Canis lupus HMGB1 (High mobility group protein B1)

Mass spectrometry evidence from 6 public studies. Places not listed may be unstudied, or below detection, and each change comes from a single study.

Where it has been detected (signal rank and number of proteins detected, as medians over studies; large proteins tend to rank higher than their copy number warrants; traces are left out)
- MDCK cells	rank 37 of 740 (1 study)
- endothelial colony-forming cells	rank 120 of 7200 (1 study)

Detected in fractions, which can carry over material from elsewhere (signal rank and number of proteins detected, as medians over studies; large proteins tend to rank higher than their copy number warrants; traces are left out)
- jejunum, mucus	rank 180 of 3500 (1 study)
- bone marrow mesenchymal stem cells, culture medium	rank 85 of 560 (1 study)
- duodenum, mucus	rank 240 of 3300 (1 study)
- distal colon, mucus	rank 250 of 3600 (1 study)
- ileum, mucus	rank 260 of 3100 (1 study)
- proximal colon, mucus	rank 280 of 3200 (1 study)
- adipose-derived mesenchymal stem cells, culture medium	rank 200 of 770 (1 study)
- MDCK cells, extracellular vesicles	rank 220 of 780 (1 study)
- cecum, mucus	rank 510 of 2700 (1 study)